# Equus caballus PCBP1 Poly(rC) binding protein 1

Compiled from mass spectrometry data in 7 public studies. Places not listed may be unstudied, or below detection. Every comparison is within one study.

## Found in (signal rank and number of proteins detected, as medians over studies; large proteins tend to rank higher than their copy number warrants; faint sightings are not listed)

• superficial digital flexor tendon  no. 230 of 4600 (1 study)
• common digital extensor tendon  no. 220 of 3800 (1 study)
• deep digital flexor tendon  no. 240 of 3900 (1 study)
• articular cartilage  no. 290 of 3000 (1 study)
• endometrium  no. 310 of 2000 (1 study)
• synovial fluid  no. 180 of 670 (1 study)
• myofibroblasts  no. 410 of 3200 (1 study)
• right ventricle  no. 610 of 4600 (1 study)
• left atrium  no. 1000 of 3800 (2 studies, 540 to 1500)
• right atrium  no. 1200 of 3900 (2 studies, 570 to 1700)
• left ventricle  no. 1200 of 3600 (2 studies, 580 to 1800)